== uppS – Ditrans,polycis-undecaprenyl-diphosphate synthase ((2E,6E)-farnesyl-diphosphate specific), Pseudomonas aeruginosa ==

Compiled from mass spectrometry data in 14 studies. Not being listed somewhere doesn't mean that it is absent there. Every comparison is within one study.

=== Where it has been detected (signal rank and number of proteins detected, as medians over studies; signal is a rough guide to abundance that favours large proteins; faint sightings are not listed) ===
• cultured cells (Pseudomonas aeruginosa with Pseudomonas phage WCHPA-P1)  #600 of 3400 (1 study)
• cultured cells (Pseudomonas aeruginosa with Pseudomonas phage phiKZ)  #1200 of 3000 (2 studies, 1100 to 1300)
• cultured cells  #1600 of 2900 (12 studies, middle half 1200 to 2000)
• intracellular in epithelial cells (Pseudomonas aeruginosa with Homo sapiens)  #2900 of 4200 (1 study)

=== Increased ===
• nutrient-replete growth vs 48 h nitrogen starvation [Pseudomonas aeruginosa UCBPP-PA14 cells in MOPS minimal medium]: 4x (n=4)